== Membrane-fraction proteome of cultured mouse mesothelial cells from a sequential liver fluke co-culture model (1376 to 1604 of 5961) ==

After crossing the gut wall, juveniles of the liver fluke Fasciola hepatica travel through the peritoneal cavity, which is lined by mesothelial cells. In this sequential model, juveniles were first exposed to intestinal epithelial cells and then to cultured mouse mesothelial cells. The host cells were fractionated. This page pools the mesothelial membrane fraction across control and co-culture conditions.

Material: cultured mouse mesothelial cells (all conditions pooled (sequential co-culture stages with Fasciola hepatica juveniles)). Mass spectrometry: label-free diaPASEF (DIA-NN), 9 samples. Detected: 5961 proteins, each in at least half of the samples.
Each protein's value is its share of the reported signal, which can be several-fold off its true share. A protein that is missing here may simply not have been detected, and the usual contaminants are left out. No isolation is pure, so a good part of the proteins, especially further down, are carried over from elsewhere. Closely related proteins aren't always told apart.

Gene	Name	Abundance (%)	Detected in	Annotated in
Eif3f	Eukaryotic translation initiation factor 3 subunit F	0.015	9/9	cytoplasm
Stx7	Syntaxin-7	0.015	9/9	early endosome membrane
Hmgcs2	Hydroxymethylglutaryl-CoA synthase, mitochondrial	0.015	9/9	mitochondrion
Lyar	Cell growth-regulating nucleolar protein	0.015	9/9	nucleus and nucleolus
Mtif2	Translation initiation factor IF-2, mitochondrial	0.015	9/9	mitochondrion
Uqcc2	Ubiquinol-cytochrome c reductase complex assembly factor 2	0.015	9/9	mitochondrion
Eif4b	Eukaryotic translation initiation factor 4B	0.015	9/9	
Cmss1	Protein CMSS1	0.015	9/9	
Amfr	E3 ubiquitin-protein ligase AMFR	0.015	9/9	endoplasmic reticulum
Bcs1l	Mitochondrial chaperone BCS1	0.015	9/9	mitochondrion
Utp4	U3 small nucleolar RNA-associated protein 4 homolog	0.014	9/9	nucleus and nucleolus
Gnai1	Guanine nucleotide-binding protein G(i) subunit alpha-1	0.014	9/9	nucleus and cytoplasm
Fen1	Flap endonuclease 1	0.014	9/9	nucleus and nucleolus
Mrpl55	Large ribosomal subunit protein mL55	0.014	9/9	mitochondrion
Rbm10	RNA-binding protein 10	0.014	9/9	nucleus
Smu1	WD40 repeat-containing protein SMU1	0.014	9/9	cytoplasm and nucleus
Hspb1	Heat shock protein beta-1	0.014	9/9	cytoplasm and nucleus
Srm	Spermidine synthase	0.014	9/9	
Gng5	Guanine nucleotide-binding protein G(I)/G(S)/G(O) subunit gamma-5	0.014	9/9	cell membrane
Nap1l1	Nucleosome assembly protein 1-like 1	0.014	9/9	nucleus and cytoplasm
Tmem70	Transmembrane protein 70, mitochondrial	0.014	9/9	mitochondrion
Ptpn1	Tyrosine-protein phosphatase non-receptor type 1	0.014	9/9	endoplasmic reticulum
Tmt1a	Methyltransferase like 7A1	0.014	9/9	
Poldip3	Polymerase delta-interacting protein 3	0.014	9/9	nucleus and cytoplasm
Zc3hc1	Zinc finger C3HC-type protein 1	0.014	9/9	nucleus
Prpf38a	Pre-mRNA-splicing factor 38A	0.014	9/9	nucleus
Cad	Multifunctional protein CAD	0.014	9/9	cytoplasm and nucleus
Son	Protein SON	0.014	9/9	nucleus
Uqcrq	Cytochrome b-c1 complex subunit 8	0.014	9/9	mitochondrion
Mrpl30	Large ribosomal subunit protein uL30m	0.014	9/9	mitochondrion
Gns	N-acetylglucosamine-6-sulfatase	0.014	9/9	lysosome
Rcl1	RNA 3'-terminal phosphate cyclase-like protein	0.014	9/9	nucleus and nucleolus
Hdgf	Hepatoma-derived growth factor	0.014	9/9	nucleus and cytoplasm
Srsf5	Serine/arginine-rich splicing factor 5	0.014	9/9	nucleus
Tm9sf4	Transmembrane 9 superfamily member 4	0.014	9/9	membrane and Golgi
Mrpl50	Large ribosomal subunit protein mL50	0.014	9/9	mitochondrion
Prps1l1	ribose-phosphate diphosphokinase	0.014	9/9	
Slc25a17	Peroxisomal membrane protein PMP34	0.014	9/9	cytoplasm and peroxisome
Dnm2	Dynamin-2	0.014	9/9	cytoplasm and cytoskeleton
Gtpbp3	5-taurinomethyluridine-[tRNA] synthase subunit GTPB3, mitochondrial	0.014	9/9	mitochondrion
Cpsf7	Cleavage and polyadenylation specificity factor subunit 7	0.014	9/9	nucleus and cytoplasm
Plaur	Urokinase plasminogen activator surface receptor	0.014	7/9	cell membrane and secreted
Prpf4	U4/U6 small nuclear ribonucleoprotein Prp4	0.014	9/9	nucleus
Tomm34	Mitochondrial import receptor subunit TOM34	0.014	9/9	cytoplasm and mitochondrion
Trim23	E3 ubiquitin-protein ligase TRIM23	0.014	9/9	cytoplasm and endomembrane system
Emc2	ER membrane protein complex subunit 2	0.014	9/9	endoplasmic reticulum
Copg2	Coatomer subunit gamma-2	0.014	9/9	cytoplasm and cytosol
Ap1m1	AP-1 complex subunit mu-1	0.014	9/9	Golgi and cytoplasmic vesicle
Imp4	U3 small nucleolar ribonucleoprotein protein IMP4	0.014	9/9	nucleus and nucleolus
Stoml2	Stomatin-like protein 2, mitochondrial	0.014	9/9	cell membrane and mitochondrion
Mrpl11	Large ribosomal subunit protein uL11m	0.014	9/9	mitochondrion
Hsd17b11	Estradiol 17-beta-dehydrogenase 11	0.014	9/9	endoplasmic reticulum and lipid droplet
Coa3	Cytochrome c oxidase assembly factor 3 homolog, mitochondrial	0.014	9/9	mitochondrion
Aimp2	Aminoacyl tRNA synthase complex-interacting multifunctional protein 2	0.014	9/9	cytoplasm and cytosol
Nop14	Nucleolar protein 14	0.014	9/9	nucleus and nucleolus
Utp15	U3 small nucleolar RNA-associated protein 15 homolog	0.014	9/9	nucleus and nucleolus
Ldhd	Probable D-lactate dehydrogenase, mitochondrial	0.014	9/9	mitochondrion
Sec62	Translocation protein SEC62	0.014	9/9	endoplasmic reticulum
Get1	Guided entry of tail-anchored proteins factor 1	0.014	9/9	endoplasmic reticulum
Ogfod3	2-oxoglutarate and iron-dependent oxygenase domain-containing protein 3	0.014	9/9	membrane
Gspt1	Eukaryotic peptide chain release factor GTP-binding subunit ERF3A	0.014	9/9	
Psmc5	26S proteasome regulatory subunit 8	0.014	9/9	cytoplasm and nucleus
Ndufa8	NADH dehydrogenase [ubiquinone] 1 alpha subcomplex subunit 8	0.014	9/9	mitochondrion
B3glct	Beta-1,3-glucosyltransferase	0.014	9/9	endoplasmic reticulum
Isoc2a	Isochorismatase domain-containing protein 2A	0.014	9/9	cytoplasm and nucleus
Esyt2	Extended synaptotagmin-2	0.014	9/9	cell membrane and endoplasmic reticulum
Nid1	Nidogen-1	0.014	9/9	secreted and extracellular space
Ap1g1	AP-1 complex subunit gamma-1	0.014	9/9	Golgi and cytoplasmic vesicle
Agrn	Agrin	0.014	9/9	synapse and cell membrane
Mrps18a	Large ribosomal subunit protein mL66	0.014	9/9	mitochondrion
Timm10	Mitochondrial import inner membrane translocase subunit Tim10	0.014	9/9	mitochondrion
Tmed2	Transmembrane emp24 domain-containing protein 2	0.014	9/9	cytoplasmic vesicle membrane and cytoplasmic vesicle
Nup88	Nuclear pore complex protein Nup88	0.014	9/9	nucleus and nuclear pore complex
Efhd2	EF-hand domain-containing protein D2	0.014	9/9	membrane raft
P3h1	Prolyl 3-hydroxylase 1	0.014	9/9	endoplasmic reticulum and secreted
H6pd	GDH/6PGL endoplasmic bifunctional protein	0.014	9/9	endoplasmic reticulum
Timm17b	Mitochondrial import inner membrane translocase subunit Tim17-B	0.014	9/9	mitochondrion
Cwc15	Spliceosome-associated protein CWC15 homolog	0.014	9/9	nucleus
Nucks1	Nuclear ubiquitous casein and cyclin-dependent kinase substrate 1	0.014	9/9	nucleus and chromosome
Hoga1	4-hydroxy-2-oxoglutarate aldolase, mitochondrial	0.014	9/9	mitochondrion
Acad10	Acyl-CoA dehydrogenase family member 10	0.014	9/9	
Nedd4l	E3 ubiquitin-protein ligase NEDD4-like	0.014	9/9	cytoplasm and Golgi
Bzw1	eIF5-mimic protein 2	0.014	9/9	
Atp5if1	ATPase inhibitor, mitochondrial	0.014	6/9	mitochondrion
Baiap2	BAR/IMD domain-containing adapter protein 2	0.014	9/9	cytoplasm and membrane
Tial1	Nucleolysin TIAR	0.014	9/9	nucleus and cytoplasm
Tubb6	Tubulin beta-6 chain	0.014	9/9	cytoplasm and cytoskeleton
Cyp20a1	Cytochrome P450 20A1	0.014	9/9	membrane
Bola1	BolA-like protein 1	0.014	9/9	mitochondrion
Tln1	Talin-1	0.014	9/9	cell projection and ruffle membrane
Iqgap1	Ras GTPase-activating-like protein IQGAP1	0.014	9/9	cell membrane and nucleus
Ddx41	Probable ATP-dependent RNA helicase DDX41	0.014	9/9	nucleus and cytoplasm
Hmgcl	Hydroxymethylglutaryl-CoA lyase, mitochondrial	0.014	9/9	mitochondrion and peroxisome
Bms1	BMS1 homolog, ribosome assembly protein (Yeast)	0.014	9/9	
Sec31a	Protein transport protein Sec31A	0.014	9/9	cytoplasm and cytoplasmic vesicle
Rpl7l1	Large ribosomal subunit protein uL30-like 1	0.014	9/9	
Nle1	Notchless protein homolog 1	0.014	9/9	nucleus and nucleolus
Ubxn4	UBX domain-containing protein 4	0.014	9/9	endoplasmic reticulum and nucleus
Xab2	Pre-mRNA-splicing factor SYF1	0.014	9/9	nucleus
Wdr82	WD repeat-containing protein 82	0.014	9/9	nucleus and chromosome
Cltb	Clathrin light chain B	0.014	9/9	cytoplasmic vesicle membrane and membrane
Dek	Protein DEK	0.014	9/9	nucleus
Igf2bp3	Insulin-like growth factor 2 mRNA-binding protein 3	0.014	9/9	nucleus and cytoplasm
Selenof	Selenoprotein F	0.013	9/9	endoplasmic reticulum
Eif3k	Eukaryotic translation initiation factor 3 subunit K	0.013	9/9	nucleus and cytoplasm
Palm	Paralemmin-1	0.013	9/9	cell membrane and cell projection
Txnl1	Thioredoxin-like protein 1	0.013	9/9	cytoplasm and nucleus
Uqcrh	Cytochrome b-c1 complex subunit 6, mitochondrial	0.013	9/9	mitochondrion
Tram1	Translocating chain-associated membrane protein 1	0.013	9/9	endoplasmic reticulum
Itgav	Integrin alpha-V	0.013	9/9	cell membrane and cell junction
Odr4	Protein odr-4 homolog	0.013	9/9	membrane
Auh	Methylglutaconyl-CoA hydratase, mitochondrial	0.013	9/9	mitochondrion
Acsf3	Malonate--CoA ligase ACSF3, mitochondrial	0.013	9/9	mitochondrion
Adam10	Disintegrin and metalloproteinase domain-containing protein 10	0.013	9/9	cell membrane and Golgi
P4ha2	Prolyl 4-hydroxylase subunit alpha-2	0.013	9/9	endoplasmic reticulum
Fstl1	Follistatin-related protein 1	0.013	9/9	secreted
Srp68	Signal recognition particle subunit SRP68	0.013	9/9	cytoplasm and nucleus
Slc30a7	Zinc transporter 7	0.013	9/9	Golgi and cytoplasmic vesicle
Scrib	Protein scribble homolog	0.013	9/9	cell membrane and cell junction
Kpna6	Importin subunit alpha-7	0.013	9/9	cytoplasm
Eif3i	Eukaryotic translation initiation factor 3 subunit I	0.013	9/9	cytoplasm
Clta	Clathrin light chain A	0.013	9/9	cytoplasmic vesicle membrane and membrane
Thoc7	THO complex subunit 7 homolog	0.013	9/9	cytoplasm and nucleus
Crnkl1	Crooked neck-like protein 1	0.013	9/9	nucleus
Eif1ax	Eukaryotic translation initiation factor 1A, X-chromosomal	0.013	9/9	cytoplasm
Uso1	General vesicular transport factor p115	0.013	9/9	cytoplasm and cytosol
Psme3	Proteasome activator complex subunit 3	0.013	9/9	nucleus and cytoplasm
Clcc1	Chloride channel CLIC-like protein 1	0.013	9/9	endoplasmic reticulum
Tbrg4	FAST kinase domain-containing protein 4	0.013	9/9	mitochondrion
Znf207	BUB3-interacting and GLEBS motif-containing protein ZNF207	0.013	9/9	nucleus and chromosome
Ncbp2	Nuclear cap-binding protein subunit 2	0.013	9/9	nucleus and cytoplasm
Wdr3	WD repeat-containing protein 3	0.013	9/9	nucleus and nucleolus
Smarce1	SWI/SNF-related matrix-associated actin-dependent regulator of chromatin subfamily E member 1	0.013	9/9	nucleus
Srrm2	Serine/arginine repetitive matrix protein 2	0.013	9/9	nucleus
Smc3	Structural maintenance of chromosomes protein 3	0.013	9/9	nucleus and chromosome
Eny2	Transcription and mRNA export factor ENY2	0.013	9/9	nucleus and nucleoplasm
Nop16	Nucleolar protein 16	0.013	9/9	nucleus and nucleolus
Cant1	Soluble calcium-activated nucleotidase 1	0.013	9/9	endoplasmic reticulum and Golgi
Gm55359	Predicted gene, 55359	0.013	9/9	
Srrm1	Serine/arginine repetitive matrix protein 1	0.013	9/9	nucleus
Abcf1	ATP-binding cassette sub-family F member 1	0.013	9/9	cytoplasm and nucleus
Cherp	Calcium homeostasis endoplasmic reticulum protein	0.013	9/9	cytoplasm and perinuclear region
Cyrib	CYFIP-related Rac1 interactor B	0.013	9/9	membrane and mitochondrion
Npc1	NPC intracellular cholesterol transporter 1	0.013	9/9	late endosome membrane and lysosome
Ppan	Suppressor of SWI4 1 homolog	0.013	9/9	nucleus and nucleolus
Ndrg1	Protein NDRG1	0.013	9/9	cytoplasm and cytosol
Ahcy	Adenosylhomocysteinase	0.013	9/9	cytoplasm and melanosome
Golgb1	Golgin B1	0.013	9/9	
Gsta4	Glutathione S-transferase A4	0.013	9/9	cytoplasm
Snx2	Sorting nexin-2	0.013	9/9	early endosome membrane and cell projection
Clybl	Citramalyl-CoA lyase, mitochondrial	0.013	9/9	mitochondrion
Lrp8	Low-density lipoprotein receptor-related protein 8	0.013	9/9	cell membrane and secreted
Rad23b	UV excision repair protein RAD23 homolog B	0.013	9/9	nucleus and cytoplasm
Cfap20	Cilia- and flagella-associated protein 20	0.013	9/9	nucleus and cytoplasm
Timm29	Mitochondrial import inner membrane translocase subunit Tim29	0.013	9/9	mitochondrion
Syvn1	E3 ubiquitin-protein ligase synoviolin	0.013	9/9	endoplasmic reticulum
Uqcc1	Ubiquinol-cytochrome c reductase complex assembly factor 1	0.013	9/9	mitochondrion and cytoplasmic vesicle
Basp1	Brain acid soluble protein 1	0.013	9/9	cell membrane and cell projection
Mars1	Methionine--tRNA ligase, cytoplasmic	0.013	9/9	cytoplasm and cytosol
Vps16	Vacuolar protein sorting-associated protein 16 homolog	0.013	9/9	late endosome membrane and lysosome
Plin2	Perilipin-2	0.013	9/9	membrane and lipid droplet
Afg3l2	Mitochondrial inner membrane m-AAA protease component AFG3L2	0.013	9/9	mitochondrion
Noc3l	Nucleolar complex protein 3 homolog	0.013	9/9	nucleus and nucleolus
Tnpo3	Transportin-3	0.013	9/9	nucleus and cytoplasm
Cdc37	Hsp90 co-chaperone Cdc37	0.013	9/9	cytoplasm
Stxbp3	Syntaxin-binding protein 3	0.013	9/9	cytoplasm and cytosol
Tp53bp1	TP53-binding protein 1	0.013	9/9	nucleus and chromosome
Cd151	CD151 antigen	0.013	9/9	cell membrane
Ptgr1	Prostaglandin reductase 1	0.013	9/9	cytoplasm
Flot1	Flotillin-1	0.013	9/9	cell membrane and endosome
Nol11	Nucleolar protein 11	0.013	9/9	nucleus and nucleolus
Utp18	U3 small nucleolar RNA-associated protein 18 homolog	0.013	9/9	nucleus and nucleolus
Dnpep	Aspartyl aminopeptidase	0.013	9/9	cytoplasm
Mrpl15	Large ribosomal subunit protein uL15m	0.013	9/9	mitochondrion
Psmc6	26S proteasome regulatory subunit 10B	0.013	9/9	cytoplasm and nucleus
Me3	NADP-dependent malic enzyme, mitochondrial	0.013	9/9	mitochondrion
Eif5b	Eukaryotic translation initiation factor 5B	0.013	9/9	cytoplasm
Atp6v1h	V-type proton ATPase subunit H	0.013	9/9	cytoplasmic vesicle and clathrin-coated vesicle membrane
Napg	Gamma-soluble NSF attachment protein	0.013	9/9	membrane and Golgi
Lima1	LIM domain and actin-binding protein 1	0.013	9/9	cytoplasm and cell junction
Lars1	Leucine--tRNA ligase, cytoplasmic	0.013	9/9	cytoplasm
Pspc1	Paraspeckle component 1	0.013	9/9	nucleus and nucleolus
Eif3g	Eukaryotic translation initiation factor 3 subunit G	0.013	9/9	cytoplasm and nucleus
Ptbp3	Polypyrimidine tract-binding protein 3	0.012	9/9	
Pam16	Mitochondrial import inner membrane translocase subunit TIM16	0.012	9/9	mitochondrion
Brd2	Bromodomain-containing protein 2	0.012	9/9	nucleus and chromosome
Rab8b	Ras-related protein Rab-8B	0.012	9/9	cell membrane and cytoplasmic vesicle
Grm1	Metabotropic glutamate receptor 1	0.012	8/9	cell membrane and postsynaptic cell membrane
Htatsf1	17S U2 SnRNP complex component HTATSF1	0.012	9/9	nucleus and chromosome
Ctsl	Procathepsin L	0.012	9/9	lysosome and apical cell membrane
Scamp3	Secretory carrier-associated membrane protein 3	0.012	9/9	membrane
Rab43	Ras-related protein Rab-43	0.012	9/9	cytoplasmic vesicle and phagosome
Map1b	Microtubule-associated protein 1B	0.012	9/9	cytoplasm and cytoskeleton
Cpd	Carboxypeptidase D	0.012	9/9	cell membrane
Glrx3	Glutaredoxin-3	0.012	9/9	cytoplasm and cytosol
Tbca	Tubulin-specific chaperone A	0.012	9/9	cytoplasm and cytoskeleton
Mrps35	Small ribosomal subunit protein mS35	0.012	9/9	mitochondrion
Snx12	Sorting nexin-12	0.012	9/9	membrane
Pafah1b3	Platelet-activating factor acetylhydrolase IB subunit alpha1	0.012	9/9	cytoplasm
Rnf2	E3 ubiquitin-protein ligase RING2	0.012	9/9	nucleus and cytoplasm
Abcc1	Multidrug resistance-associated protein 1	0.012	9/9	cell membrane and basolateral cell membrane
Mecr	Enoyl-[acyl-carrier-protein] reductase, mitochondrial	0.012	9/9	mitochondrion
Gatc	Glutamyl-tRNA(Gln) amidotransferase subunit C, mitochondrial	0.012	9/9	mitochondrion
Itpr3	Inositol 1,4,5-trisphosphate-gated calcium channel ITPR3	0.012	9/9	endoplasmic reticulum and cytoplasmic vesicle
Xxylt1	Xyloside xylosyltransferase 1	0.012	9/9	endoplasmic reticulum
Mcu	Calcium uniporter protein, mitochondrial	0.012	9/9	mitochondrion
G6pdx	Glucose-6-phosphate 1-dehydrogenase X	0.012	9/9	cytoplasm and cytosol
Glod4	Glyoxalase domain-containing protein 4	0.012	9/9	mitochondrion
Lasp1	LIM and SH3 domain protein 1	0.012	9/9	cytoplasm and cell cortex
H2az1/H2az2	Histone H2A.Z	0.012	9/9	nucleus and chromosome
Vps25	Vacuolar protein-sorting-associated protein 25	0.012	9/9	cytoplasm and endosome membrane
Nsfl1c	NSFL1 cofactor p47	0.012	9/9	nucleus and Golgi
Psmc4	26S proteasome regulatory subunit 6B	0.012	9/9	cytoplasm and nucleus
Kdm2a	Lysine-specific demethylase 2A	0.012	9/9	nucleus and nucleoplasm
Gnpat	Dihydroxyacetone phosphate acyltransferase	0.012	9/9	peroxisome
Mrps18b	Small ribosomal subunit protein mS40	0.012	9/9	mitochondrion
Rap2c	Ras-related protein Rap-2c	0.012	9/9	cytoplasm and recycling endosome membrane
Plod1	Procollagen-lysine,2-oxoglutarate 5-dioxygenase 1	0.012	9/9	rough endoplasmic reticulum membrane
Rab24	Ras-related protein Rab-24	0.012	9/9	cytoplasm and cytosol
Ola1	Obg-like ATPase 1	0.012	9/9	cytoplasm and nucleus
Ndufaf2	NADH dehydrogenase [ubiquinone] 1 alpha subcomplex assembly factor 2	0.012	9/9	mitochondrion
Edf1	Endothelial differentiation-related factor 1	0.012	9/9	cytoplasm and nucleus
Gsr	Glutathione reductase, mitochondrial	0.012	9/9	mitochondrion and cytoplasm
Mrpl1	Large ribosomal subunit protein uL1m	0.012	9/9	mitochondrion
Smarcc1	SWI/SNF complex subunit SMARCC1	0.012	9/9	nucleus and cytoplasm
Usp5	Ubiquitin carboxyl-terminal hydrolase 5	0.012	9/9	cytoplasm and stress granule
Vps18	Vacuolar protein sorting-associated protein 18 homolog	0.012	9/9	late endosome membrane and lysosome
Cacybp	Calcyclin-binding protein	0.012	9/9	nucleus and cytoplasm
Sri	Sorcin	0.012	9/9	cytoplasm and sarcoplasmic reticulum membrane